## rps8 – 40S ribosomal protein S8, Salmo salar

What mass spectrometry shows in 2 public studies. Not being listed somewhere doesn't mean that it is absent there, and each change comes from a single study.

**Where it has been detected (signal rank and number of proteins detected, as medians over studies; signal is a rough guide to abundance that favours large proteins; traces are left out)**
- pituitary gland: no. 230 of 9400 (1 study)
- skin mucus: no. 110 of 860 (1 study)
- telencephalon: no. 770 of 9700 (1 study)
- optic tectum: no. 2000 of 9400 (1 study)
- cerebellum: no. 2900 of 9300 (1 study)
- medulla oblongata: no. 4200 of 9100 (1 study)